== PC 20:0_16:1 ==

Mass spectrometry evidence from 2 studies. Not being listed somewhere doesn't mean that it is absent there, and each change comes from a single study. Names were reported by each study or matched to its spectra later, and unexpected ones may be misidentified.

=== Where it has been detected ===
• bone marrow-derived macrophages (Mus musculus); 1 study
• white adipose tissue (Myotis lucifugus); 1 study

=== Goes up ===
• TLR7 ligand (48 h) vs untreated — bone marrow-derived macrophages from male C57BL/6J mice — quantified only in TLR7 (n=4)
• TLR9 ligand (48 h) vs untreated — bone marrow-derived macrophages from male C57BL/6J mice — quantified only in TLR9 (n=4)
• TLR7 ligand (24 h) vs untreated — bone marrow-derived macrophages differentiated in culture from C57BL/6J mice — 1.9x (n=4)
• TLR9 ligand (24 h) vs untreated — bone marrow-derived macrophages differentiated in culture from C57BL/6J mice — 1.7x (n=4)
• TLR2 ligand (48 h) vs untreated — bone marrow-derived macrophages differentiated in culture from C57BL/6J mice — 2.4x (n=4)
• TLR4 ligand (48 h) vs untreated — bone marrow-derived macrophages differentiated in culture from C57BL/6J mice — 1.8x (n=4); this study has 2 more such comparisons
• TLR2 ligand (48 h) vs untreated — bone marrow-derived macrophages from C57BL/6J mice — 3.2x (n=4)
• TLR3 ligand (48 h) vs untreated — bone marrow-derived macrophages from C57BL/6J mice — 1.9x (n=4)
• TLR4 ligand (48 h) vs untreated — bone marrow-derived macrophages from C57BL/6J mice — 3x (n=4)
• TLR7 ligand (48 h) vs untreated — bone marrow-derived macrophages from C57BL/6J mice — 4.6x (n=4); this study has 2 more such comparisons
• TLR4 ligand vs untreated — bone marrow-derived macrophages from C57BL/6J mice, wild-type — 2.7x (n=4)
• TLR4 ligand plus interferon-gamma vs untreated — bone marrow-derived macrophages from C57BL/6J mice, wild-type — 1.6x (n=4)
• interferon-gamma vs untreated, in IFNAR knockout cells — bone marrow-derived macrophages from C57BL/6J mice, IFNAR knockout — 1.5x (n=4)
• TLR4 ligand vs untreated, in IFNAR knockout cells — bone marrow-derived macrophages from C57BL/6J mice, IFNAR knockout — 1.9x (n=4)
• TLR4 ligand plus interferon-gamma vs untreated, in IFNAR knockout cells — bone marrow-derived macrophages from C57BL/6J mice, IFNAR knockout — 1.7x (n=4)